**CL 16:1_18:2_18:2_20:3**

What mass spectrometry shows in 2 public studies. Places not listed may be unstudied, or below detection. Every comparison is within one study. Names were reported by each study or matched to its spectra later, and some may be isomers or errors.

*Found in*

  liver (Mus musculus): 1 study
  liver tumor (Mus musculus): 1 study

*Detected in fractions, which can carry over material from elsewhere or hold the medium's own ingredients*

  skeletal muscle, mitochondria (Mus musculus): 1 study